Dpy19l2 (Probable C-mannosyltransferase DPY19L2) in Mus musculus [P0CW70]

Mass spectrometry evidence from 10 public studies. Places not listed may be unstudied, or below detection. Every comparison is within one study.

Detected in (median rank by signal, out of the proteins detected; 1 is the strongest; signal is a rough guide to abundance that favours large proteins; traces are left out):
round spermatids	no. 1200 of 6100 (2 studies, 1100 to 1400)
testis	no. 1500 of 5500 (6 studies, 840 to 5700)

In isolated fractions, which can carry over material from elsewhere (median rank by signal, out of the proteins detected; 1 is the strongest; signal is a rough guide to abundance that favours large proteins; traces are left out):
testis, extracellular vesicles	no. 47 of 500 (1 study)

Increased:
sorted male germ cells from mouse testis; round spermatids vs late diplotene spermatocytes: 1.5x (n=3)
sorted male germ cells from mouse testis; early diplotene vs late pachytene spermatocytes: 2.1x (n=3)

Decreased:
testes of adult mice; Mov10l1 conditional knockout vs littermate control: 2.1x (n=5)
testis of six-week-old male C57 mice; NHWD870 (4 mg/kg, 3 weeks) vs untreated: 1.7x (n=3)